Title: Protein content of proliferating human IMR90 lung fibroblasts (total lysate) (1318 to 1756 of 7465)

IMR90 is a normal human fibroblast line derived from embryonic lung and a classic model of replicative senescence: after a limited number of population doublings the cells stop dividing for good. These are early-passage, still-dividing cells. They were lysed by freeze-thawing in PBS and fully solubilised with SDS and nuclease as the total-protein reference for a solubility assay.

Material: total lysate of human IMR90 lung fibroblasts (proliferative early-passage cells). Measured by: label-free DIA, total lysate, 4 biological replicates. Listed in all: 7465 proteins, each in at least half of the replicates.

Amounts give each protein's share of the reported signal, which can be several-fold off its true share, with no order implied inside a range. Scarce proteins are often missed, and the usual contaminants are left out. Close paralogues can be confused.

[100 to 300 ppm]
- AACS (Acetoacetyl-CoA synthetase)
- AAMDC (Mth938 domain-containing protein)
- ABCF3 (ATP-binding cassette sub-family F member 3)
- ABHD11 (sn-1-specific diacylglycerol lipase ABHD11)
- ACO2 (Aconitate hydratase, mitochondrial)
- ACOT13 (Acyl-coenzyme A thioesterase 13)
- ACOT7 (Cytosolic acyl coenzyme A thioester hydrolase)
- ACP2 (Lysosomal acid phosphatase)
- ACSL3 (Fatty acid CoA ligase Acsl3)
- ACSL4 (Long-chain-fatty-acid--CoA ligase 4)
- ACTL6A (Actin-like protein 6A)
- ACVR1B (Activin receptor type-1B)
- ADPRS (ADP-ribosylhydrolase ARH3)
- AIFM1 (Apoptosis-inducing factor 1, mitochondrial)
- AJUBA (LIM domain-containing protein ajuba)
- AK2 (Adenylate kinase 2, mitochondrial)
- AK3 (GTP:AMP phosphotransferase AK3, mitochondrial)
- ALDH7A1 (Alpha-aminoadipic semialdehyde dehydrogenase)
- ALDOC (Fructose-bisphosphate aldolase C)
- ALG1 (Chitobiosyldiphosphodolichol beta-mannosyltransferase)
- ALG3 (Dol-P-Man:Man(5)GlcNAc(2)-PP-Dol alpha-1,3-mannosyltransferase)
- AMMECR1L (AMMECR1-like protein)
- AMPD2 (AMP deaminase 2)
- ANKRD46 (Ankyrin repeat domain-containing protein 46)
- AP1B1 (AP-1 complex subunit beta-1)
- AP1S2 (AP-1 complex subunit sigma-2)
- AP2A2 (AP-2 complex subunit alpha-2)
- AP3M1 (AP-3 complex subunit mu-1)
- APOBEC3C (DNA dC->dU-editing enzyme APOBEC-3C)
- ARL1 (ADP-ribosylation factor-like protein 1)
- ARL6IP6 (ADP-ribosylation factor-like protein 6-interacting protein 6)
- ARL8A (ADP-ribosylation factor-like protein 8A)
- ARMCX3 (Armadillo repeat-containing X-linked protein 3)
- ASNS (Asparagine synthetase [glutamine-hydrolyzing])
- ATP2B4 (Plasma membrane calcium-transporting ATPase 4)
- ATP6AP1 (V-type proton ATPase subunit S1)
- ATP6V0C (V-type proton ATPase 16 kDa proteolipid subunit c)
- ATP6V1D (V-type proton ATPase subunit D)
- B4DLN1 (Mitochondrial dicarboxylate carrier)
- BLOC1S1 (Biogenesis of lysosome-related organelles complex 1 subunit 1)
- BPNT2 (Golgi-resident adenosine 3',5'-bisphosphate 3'-phosphatase)
- BZW2 (eIF5-mimic protein 1)
- CAB39 (Calcium-binding protein 39)
- CAP2 (Adenylyl cyclase-associated protein 2)
- CASTOR1 (Cytosolic arginine sensor for mTORC1 subunit 1)
- CAVIN2 (Caveolae-associated protein 2)
- CBFB (Core-binding factor subunit beta)
- CBX1 (Chromobox protein homolog 1)
- CCDC134 (Coiled-coil domain-containing protein 134)
- CCDC167 (Coiled-coil domain-containing protein 167)
- CCDC71L (Coiled-coil domain-containing protein 71L)
- CCN1 (CCN family member 1)
- CCNQ (Cyclin-Q)
- CD276 (CD276 antigen)
- CELF1 (CUGBP Elav-like family member 1)
- CEPT1 (Choline/ethanolaminephosphotransferase 1)
- CHCHD1 (Small ribosomal subunit protein mS37)
- CHMP1A (Charged multivesicular body protein 1a)
- CHORDC1 (Cysteine and histidine-rich domain-containing protein 1)
- CHP1 (Calcineurin B homologous protein 1)
- CHTOP (Chromatin target of PRMT1 protein)
- CIAPIN1 (Anamorsin)
- CIRBP (Cold-inducible RNA-binding protein)
- CLCN5 (H(+)/Cl(-) exchange transporter 5)
- CLDN4 (Claudin-4)
- CLINT1 (Clathrin interactor 1)
- CLPTM1 (Putative lipid scramblase CLPTM1)
- CNRIP1 (CB1 cannabinoid receptor-interacting protein 1)
- COA3 (Cytochrome c oxidase assembly factor 3 homolog, mitochondrial)
- COL4A1 (Collagen alpha-1(IV) chain)
- COMMD9 (COMM domain-containing protein 9)
- COMT (Catechol O-methyltransferase)
- COPS3 (COP9 signalosome complex subunit 3)
- COPS7A (COP9 signalosome complex subunit 7a)
- CPOX (Oxygen-dependent coproporphyrinogen-III oxidase, mitochondrial)
- CPSF6 (Cleavage and polyadenylation specificity factor subunit 6)
- CPSF7 (Cleavage and polyadenylation specificity factor subunit 7)
- CRIP2 (Cysteine-rich protein 2)
- CTSB (Cathepsin B)
- CTSL (Procathepsin L)
- CUTA (Protein CutA)
- CWC15 (Spliceosome-associated protein CWC15 homolog)
- CYB5R1 (NADH-cytochrome b5 reductase 1)
- CYFIP1 (Cytoplasmic FMR1-interacting protein 1)
- DCTD (Deoxycytidylate deaminase)
- DCXR (L-xylulose reductase)
- DDAH1 (N(G),N(G)-dimethylarginine dimethylaminohydrolase 1)
- DDR2 (Discoidin domain-containing receptor 2)
- DDX18 (ATP-dependent RNA helicase DDX18)
- DERL1 (Derlin-1)
- DMAC2L (ATP synthase subunit s, mitochondrial)
- DNAJB1 (DnaJ homolog subfamily B member 1)
- DNAJC3 (DnaJ homolog subfamily C member 3)
- DNM2 (Dynamin-2)
- DPP7 (Dipeptidyl peptidase 2)
- DPYSL3 (Dihydropyrimidinase-related protein 3)
- DUSP3 (Dual specificity protein phosphatase 3)
- DYNC1LI1 (Cytoplasmic dynein 1 light intermediate chain 1)
- ECE1 (Endothelin-converting enzyme 1)
- EDC4 (Enhancer of mRNA-decapping protein 4)
- EGFR (Epidermal growth factor receptor)
- EHD4 (EH domain-containing protein 4)
- EI24 (Etoposide-induced protein 2.4 homolog)
- EIF2B1 (Translation initiation factor eIF2B subunit alpha)
- EIF2B2 (Translation initiation factor eIF2B subunit beta)
- EIF2S3 (Eukaryotic translation initiation factor 2 subunit 3)
- EIF3D (Eukaryotic translation initiation factor 3 subunit D)
- EIF3M (Eukaryotic translation initiation factor 3 subunit M)
- EIF4A2 (Eukaryotic initiation factor 4A-II)
- EIF4G2 (Eukaryotic translation initiation factor 4 gamma 2)
- ENAH (Protein enabled homolog)
- ENOPH1 (Enolase-phosphatase E1)
- EPHA2 (Ephrin type-A receptor 2)
- EPRS1 (Bifunctional glutamate/proline--tRNA ligase)
- ERH (Enhancer of rudimentary homolog)
- ERI1 (3'-5' exoribonuclease 1)
- ERO1A (ERO1-like protein alpha)
- ERP44 (Endoplasmic reticulum resident protein 44)
- FAH (Fumarylacetoacetase)
- FAM120A (Constitutive coactivator of PPAR-gamma-like protein 1)
- FAP (Prolyl endopeptidase FAP)
- FAR1 (Fatty acyl-CoA reductase 1)
- FARSA (Phenylalanine--tRNA ligase alpha subunit)
- FDFT1 (Squalene synthase)
- FKBP2 (Peptidyl-prolyl cis-trans isomerase FKBP2)
- FKBP4 (Peptidyl-prolyl cis-trans isomerase FKBP4)
- FUNDC2 (FUN14 domain-containing protein 2)
- FUS (RNA-binding protein FUS)
- FXR1 (RNA-binding protein FXR1)
- G3BP2 (Ras GTPase-activating protein-binding protein 2)
- GABARAP (Gamma-aminobutyric acid receptor-associated protein)
- GALNT2 (Polypeptide N-acetylgalactosaminyltransferase 2)
- GAN (Gigaxonin)
- GATD1 (Glutamine amidotransferase-like class 1 domain-containing protein 1)
- GCN1 (Stalled ribosome sensor GCN1)
- GLOD4 (Glyoxalase domain-containing protein 4)
- GLTP (Glycolipid transfer protein)
- GMPPB (Mannose-1-phosphate guanylyltransferase catalytic subunit beta)
- GNS (N-acetylglucosamine-6-sulfatase)
- GOLGA7 (Golgin subfamily A member 7)
- GPD2 (Glycerol-3-phosphate dehydrogenase, mitochondrial)
- GPS1 (COP9 signalosome complex subunit 1)
- GPX1 (Glutathione peroxidase 1)
- GSK3A (Glycogen synthase kinase-3 alpha)
- GSR (Glutathione reductase, mitochondrial)
- GSTK1 (Glutathione S-transferase kappa 1)
- GSTM2 (Glutathione S-transferase Mu 2)
- GSTM3 (Glutathione S-transferase Mu 3)
- GTF2I (General transcription factor II-I)
- GTPBP4 (GTP-binding protein 4)
- H1-0 (Histone H1.0)
- H1-3 (Histone H1.3)
- HAT1 (Histone acetyltransferase type B catalytic subunit)
- HEXA (Beta-hexosaminidase subunit alpha)
- HIKESHI (Protein Hikeshi)
- HMGB3 (High mobility group protein B3)
- HMGCL (Hydroxymethylglutaryl-CoA lyase, mitochondrial)
- HNRNPUL1 (Heterogeneous nuclear ribonucleoprotein U-like protein 1)
- HOXB5 (Homeobox protein Hox-B5)
- HSPBP1 (Hsp70-binding protein 1)
- HSPG2 (Basement membrane-specific heparan sulfate proteoglycan core protein)
- IDH3G (Isocitrate dehydrogenase [NAD] subunit gamma, mitochondrial)
- IFNGR1 (Interferon gamma receptor 1)
- IGF2R (Cation-independent mannose-6-phosphate receptor)
- IL6ST (Interleukin-6 receptor subunit beta)
- ILKAP (Integrin-linked kinase-associated serine/threonine phosphatase 2C)
- IPO7 (Importin-7)
- ITPA (Inosine triphosphate pyrophosphatase)
- KDSR (3-ketodihydrosphingosine reductase)
- KIF5B (Kinesin-1 heavy chain)
- KLHL12 (Kelch-like protein 12)
- KNL1 (Outer kinetochore KNL1 complex subunit KNL1)
- KNOP1 (Lysine-rich nucleolar protein 1)
- KNSTRN (Small kinetochore-associated protein)
- KPNA1 (Importin subunit alpha-5)
- KRAS (GTPase KRas)
- LACTB (Serine beta-lactamase-like protein LACTB, mitochondrial)
- LAMB1 (Laminin subunit beta-1)
- LAMTOR1 (Ragulator complex protein LAMTOR1)
- LAMTOR3 (Ragulator complex protein LAMTOR3)
- LAMTOR4 (Ragulator complex protein LAMTOR4)
- LAPTM4B (Lysosomal-associated transmembrane protein 4B)
- LDLR (Low-density lipoprotein receptor)
- LIMA1 (LIM domain and actin-binding protein 1)
- LIMS2 (LIM and senescent cell antigen-like-containing domain protein 2)
- LRRC40 (Leucine-rich repeat-containing protein 40)
- LRRC7 (Leucine rich repeat containing 7)
- LSM12 (Protein LSM12)
- LSS (Lanosterol synthase)
- LUC7L (Putative RNA-binding protein Luc7-like 1)
- LXN (Latexin)
- MAP1LC3A (Microtubule-associated protein 1 light chain 3 alpha)
- MAP2K3 (Dual specificity mitogen-activated protein kinase kinase 3)
- MARCHF5 (E3 ubiquitin-protein ligase MARCHF5)
- MARCKS (Myristoylated alanine-rich C-kinase substrate)
- MAVS (Mitochondrial antiviral-signaling protein)
- MBOAT7 (Membrane-bound acylglycerophosphatidylinositol O-acyltransferase MBOAT7)
- MED20 (Mediator of RNA polymerase II transcription subunit 20)
- MEMO1 (Protein MEMO1)
- MEST (Mesoderm-specific transcript homolog protein)
- METAP2 (Methionine aminopeptidase 2)
- MFSD1 (Lysosomal dipeptide transporter MFSD1)
- MGAT2 (Alpha-1,6-mannosyl-glycoprotein 2-beta-N-acetylglucosaminyltransferase)
- MGLL (Monoglyceride lipase)
- MMADHC (Cobalamin trafficking protein CblD)
- MOB3A (MOB kinase activator 3A)
- MOSPD1 (Motile sperm domain-containing protein 1)
- MPDU1 (Mannose-P-dolichol utilization defect 1 protein)
- MRPL15 (Large ribosomal subunit protein uL15m)
- MRPL2 (Large ribosomal subunit protein uL2m)
- MRPL21 (Large ribosomal subunit protein bL21m)
- MRPL22 (Large ribosomal subunit protein uL22m)
- MRPL24 (Large ribosomal subunit protein uL24m)
- MRPL27 (Large ribosomal subunit protein bL27m)
- MRPL46 (Large ribosomal subunit protein mL46)
- MRPL47 (Large ribosomal subunit protein uL29m)
- MRPL49 (Large ribosomal subunit protein mL49)
- MRPL58 (Large ribosomal subunit protein mL62)
- MRPS16 (Small ribosomal subunit protein bS16m)
- MRPS27 (Small ribosomal subunit protein mS27)
- MRPS28 (Small ribosomal subunit protein bS1m)
- MRPS33 (Small ribosomal subunit protein mS33)
- MRTO4 (mRNA turnover protein 4 homolog)
- MSMO1 (Methylsterol monooxygenase 1)
- MT-CO1 (Cytochrome c oxidase subunit 1)
- MT-ND5 (NADH-ubiquinone oxidoreductase chain 5)
- MTX2 (Metaxin-2)
- MVB12A (Multivesicular body subunit 12A)
- MVD (Diphosphomevalonate decarboxylase)
- MXRA8 (Matrix remodeling-associated protein 8)
- MYADM (Myeloid-associated differentiation marker)
- MYO1B (Unconventional myosin-Ib)
- NAA10 (N-alpha-acetyltransferase 10)
- NAMPT (Nicotinamide phosphoribosyltransferase)
- NAP1L4 (Nucleosome assembly protein 1-like 4)
- NAPA (Alpha-soluble NSF attachment protein)
- NDUFA10 (NADH dehydrogenase [ubiquinone] 1 alpha subcomplex subunit 10, mitochondrial)
- NDUFA13 (NADH dehydrogenase [ubiquinone] 1 alpha subcomplex subunit 13)
- NDUFA5 (NADH dehydrogenase [ubiquinone] 1 alpha subcomplex subunit 5)
- NDUFB10 (NADH dehydrogenase [ubiquinone] 1 beta subcomplex subunit 10)
- NDUFC2 (NADH dehydrogenase [ubiquinone] 1 subunit C2)
- NDUFS1 (NADH-ubiquinone oxidoreductase 75 kDa subunit, mitochondrial)
- NDUFS2 (NADH dehydrogenase [ubiquinone] iron-sulfur protein 2, mitochondrial)
- NDUFV1 (NADH dehydrogenase [ubiquinone] flavoprotein 1, mitochondrial)
- NECAP2 (Adaptin ear-binding coat-associated protein 2)
- NEK4 (Serine/threonine-protein kinase Nek4)
- NEMP1 (Nuclear envelope integral membrane protein 1)
- NIPSNAP3A (Protein NipSnap homolog 3A)
- NME4 (Nucleoside diphosphate kinase, mitochondrial)
- NMNAT1 (Nicotinamide/nicotinic acid mononucleotide adenylyltransferase 1)
- NOP56 (Nucleolar protein 56)
- NPTN (Neuroplastin)
- NRDC (Nardilysin)
- NRF1 (Nuclear respiratory factor 1)
- NSF (Vesicle-fusing ATPase)
- NSFL1C (NSFL1 cofactor p47)
- NT5DC2 (5'-nucleotidase domain-containing protein 2)
- NTMT1 (N-terminal Xaa-Pro-Lys N-methyltransferase 1)
- NUDC (Nuclear migration protein nudC)
- NUDT1 (Oxidized purine nucleoside triphosphate hydrolase)
- NUMA1 (Nuclear mitotic apparatus protein 1)
- NUP155 (Nuclear pore complex protein Nup155)
- NUP54 (Nucleoporin p54)
- NUP58 (Nucleoporin p58/p45)
- OVCA2 (Esterase OVCA2)
- PAK2 (Serine/threonine-protein kinase PAK 2)
- PAXX (Protein PAXX)
- PBK (Lymphokine-activated killer T-cell-originated protein kinase)
- PCNP (PEST proteolytic signal-containing nuclear protein)
- PCYOX1 (Prenylcysteine oxidase 1)
- PCYT1A (Choline-phosphate cytidylyltransferase A)
- PDXK (Pyridoxal kinase)
- PEPD (Xaa-Pro dipeptidase)
- PES1 (Pescadillo homolog)
- PEX3 (Peroxisomal biogenesis factor 3)
- PFKL (ATP-dependent 6-phosphofructokinase, liver type)
- PGM1 (Phosphoglucomutase-1)
- PGM2 (Phosphopentomutase)
- PGM3 (Phosphoacetylglucosamine mutase)
- PGRMC2 (Membrane-associated progesterone receptor component 2)
- PIGS (GPI-anchor transamidase component PIGS)
- PITPNA (Phosphatidylinositol transfer protein alpha isoform)
- PITPNB (Phosphatidylinositol transfer protein beta isoform)
- PLBD2 (Putative phospholipase B-like 2)
- PLEKHF2 (Pleckstrin homology domain-containing family F member 2)
- PLOD2 (Procollagen-lysine,2-oxoglutarate 5-dioxygenase 2)
- PMVK (Phosphomevalonate kinase)
- PNP (Purine nucleoside phosphorylase)
- POFUT2 (GDP-fucose protein O-fucosyltransferase 2)
- POGLUT3 (Protein O-glucosyltransferase 3)
- POLR1G (DNA-directed RNA polymerase I subunit RPA34)
- POLR2I (DNA-directed RNA polymerase II subunit RPB9)
- POP7 (Ribonuclease P protein subunit p20)
- POR (NADPH--cytochrome P450 reductase)
- PPAT (Amidophosphoribosyltransferase)
- PPIL3 (Peptidyl-prolyl cis-trans isomerase-like 3)
- PPIL4 (Peptidyl-prolyl cis-trans isomerase-like 4)
- PPP1R18 (Phostensin)
- PPP6R3 (Serine/threonine-protein phosphatase 6 regulatory subunit 3)
- PRAF2 (PRA1 family protein 2)
- PRCP (Lysosomal Pro-X carboxypeptidase)
- PRKCA (Protein kinase C alpha type)
- PRMT5 (Protein arginine N-methyltransferase 5)
- PRPF8 (Pre-mRNA-processing-splicing factor 8)
- PRXL2A (Peroxiredoxin-like 2A)
- PSIP1 (PC4 and SFRS1-interacting protein)
- PTMA (Prothymosin alpha)
- PTPN11 (Tyrosine-protein phosphatase non-receptor type 11)
- PTRH2 (Peptidyl-tRNA hydrolase 2, mitochondrial)
- PXDC1 (PX domain-containing protein 1)
- PXN (Paxillin)
- PYGL (Glycogen phosphorylase, liver form)
- R3HCC1L (Coiled-coil domain-containing protein R3HCC1L)
- RAB13 (Ras-related protein Rab-13)
- RAB21 (Ras-related protein Rab-21)
- RAB4A (Ras-related protein Rab-4A)
- RAB8B (Ras-related protein Rab-8B)
- RAE1 (mRNA export factor RAE1)
- RALB (Ras-related protein Ral-B)
- RBM12 (RNA-binding protein 12)
- RBM42 (RNA-binding protein 42)
- RECQL5 (ATP-dependent DNA helicase Q5)
- RER1 (Protein RER1)
- REXO2 (Oligoribonuclease, mitochondrial)
- RFC2 (Replication factor C subunit 2)
- RFC4 (Replication factor C subunit 4)
- RFLNB (Refilin-B)
- RHOG (Rho-related GTP-binding protein RhoG)
- RNF25 (E3 ubiquitin-protein ligase RNF25)
- RNPS1 (RNA-binding protein with serine-rich domain 1)
- RPA2 (Replication protein A 32 kDa subunit)
- RPF2 (Ribosome production factor 2 homolog)
- RPL37 (Large ribosomal subunit protein eL37)
- RPP30 (Ribonuclease P protein subunit p30)
- RPS29 (Small ribosomal subunit protein uS14)
- RRAS (Ras-related protein R-Ras)
- SACM1L (Phosphatidylinositol-3-phosphatase SAC1)
- SAMM50 (Sorting and assembly machinery component 50 homolog)
- SCAMP2 (Secretory carrier-associated membrane protein 2)
- SCCPDH (Saccharopine dehydrogenase-like oxidoreductase)
- SCD (Stearoyl-CoA desaturase)
- SCO2 (Protein SCO2 homolog, mitochondrial)
- SDHD (Succinate dehydrogenase [ubiquinone] cytochrome b small subunit, mitochondrial)
- SERPINB2 (Plasminogen activator inhibitor 2)
- SERPINB8 (Serpin B8)
- SF3B2 (Splicing factor 3B subunit 2)
- SF3B4 (Splicing factor 3B subunit 4)
- SFRP1 (Secreted frizzled-related protein 1)
- SH3BP4 (SH3 domain-binding protein 4)
- SH3GL1 (Endophilin-A2)
- SH3GLB1 (Endophilin-B1)
- SKIC8 (Superkiller complex protein 8)
- SLC16A1 (Monocarboxylate transporter 1)
- SLC25A13 (Electrogenic aspartate/glutamate antiporter SLC25A13, mitochondrial)
- SLC35B2 (Adenosine 3'-phospho 5'-phosphosulfate transporter 1)
- SLC38A1 (Sodium-coupled neutral amino acid symporter 1)
- SMARCE1 (SWI/SNF-related matrix-associated actin-dependent regulator of chromatin subfamily E member 1)
- SMU1 (WD40 repeat-containing protein SMU1)
- SNRNP200 (U5 small nuclear ribonucleoprotein 200 kDa helicase)
- SNRNP40 (U5 small nuclear ribonucleoprotein 40 kDa protein)
- SNRNP70 (U1 small nuclear ribonucleoprotein 70 kDa)
- SNRPA (U1 small nuclear ribonucleoprotein A)
- SNX1 (Sorting nexin-1)
- SNX12 (Sorting nexin-12)
- SNX17 (Sorting nexin-17)
- SNX6 (Sorting nexin-6)
- SOAT1 (Sterol O-acyltransferase 1)
- SPTLC2 (Serine palmitoyltransferase 2)
- SQOR (Sulfide:quinone oxidoreductase, mitochondrial)
- SRP19 (Signal recognition particle 19 kDa protein)
- SRP54 (Signal recognition particle subunit SRP54)
- SRPRA (Signal recognition particle receptor subunit alpha)
- SRRT (Serrate RNA effector molecule homolog)
- SRSF10 (Serine/arginine-rich splicing factor 10)
- SRSF11 (Serine/arginine-rich splicing factor 11)
- SSRP1 (FACT complex subunit SSRP1)
- STUB1 (E3 ubiquitin-protein ligase CHIP)
- STX4 (Syntaxin-4)
- STX8 (Syntaxin-8)
- SUCLA2 (Succinate--CoA ligase [ADP-forming] subunit beta, mitochondrial)
- SUGT1 (Protein SGT1 homolog)
- SUMF2 (Inactive C-alpha-formylglycine-generating enzyme 2)
- SUPT16H (FACT complex subunit SPT16)
- SYPL1 (Synaptophysin-like protein 1)
- SYVN1 (E3 ubiquitin-protein ligase synoviolin)
- TANK (TRAF family member-associated NF-kappa-B activator)
- TBCD (Tubulin-specific chaperone D)
- TES (Testin)
- TFB1M (Dimethyladenosine transferase 1, mitochondrial)
- TIGAR (Fructose-2,6-bisphosphatase TIGAR)
- TIMM13 (Mitochondrial import inner membrane translocase subunit Tim13)
- TIMM17A (Mitochondrial import inner membrane translocase subunit Tim17-A)
- TIMP1 (Metalloproteinase inhibitor 1)
- TIMP2 (Metalloproteinase inhibitor 2)
- TM9SF3 (Transmembrane 9 superfamily member 3)
- TMED4 (Transmembrane emp24 domain-containing protein 4)
- TMEM11 (Transmembrane protein 11, mitochondrial)
- TMEM126A (Transmembrane protein 126A)
- TMEM165 (Putative divalent cation/proton antiporter TMEM165)
- TMEM230 (Transmembrane protein 230)
- TMEM9 (Proton-transporting V-type ATPase complex assembly regulator TMEM9)
- TMOD3 (Tropomodulin-3)
- TMX2 (Thioredoxin-related transmembrane protein 2)
- TNFRSF10B (Tumor necrosis factor receptor superfamily member 10B)
- TOMM34 (Mitochondrial import receptor subunit TOM34)
- TOMM70 (Mitochondrial import receptor subunit TOM70)
- TOR1AIP1 (Torsin-1A-interacting protein 1)
- TPBG (Trophoblast glycoprotein)
- TPP2 (Tripeptidyl-peptidase 2)
- TRAPPC1 (Trafficking protein particle complex subunit 1)
- TRAPPC5 (Trafficking protein particle complex subunit 5)
- TREX1 (Three-prime repair exonuclease 1)
- TRIP13 (Pachytene checkpoint protein 2 homolog)
- TRNT1 (CCA tRNA nucleotidyltransferase 1, mitochondrial)
- TSPAN14 (Tetraspanin-14)
- TST (Thiosulfate sulfurtransferase)
- TTC4 (Tetratricopeptide repeat protein 4)
- TTN (Titin)
- TUBAL3 (Tubulin alpha chain-like 3)
- TWF2 (Twinfilin-2)
- TXNDC12 (Thioredoxin domain-containing protein 12)
- UBA3 (NEDD8-activating enzyme E1 catalytic subunit)
- UBE2V2 (Ubiquitin-conjugating enzyme E2 variant 2)
- UBL4A (Ubiquitin-like protein 4A)
- UFD1 (Ubiquitin recognition factor in ER-associated degradation protein 1)
- ULBP3 (UL16-binding protein 3)
- UPF1 (Regulator of nonsense transcripts 1)
- UQCRB (Cytochrome b-c1 complex subunit 7)
- USO1 (General vesicular transport factor p115)
- USP10 (Ubiquitin carboxyl-terminal hydrolase 10)
- UXT (Protein UXT)
- VPS28 (Vacuolar protein sorting-associated protein 28 homolog)
- VPS35 (Vacuolar protein sorting-associated protein 35)
- WDFY1 (WD repeat and FYVE domain-containing protein 1)
- XAB2 (Pre-mRNA-splicing factor SYF1)
- XPO7 (Exportin-7)
- XPOT (Exportin-T)
- ZDHHC17 (Palmitoyltransferase ZDHHC17)
- ZNHIT2 (Zinc finger HIT domain-containing protein 2)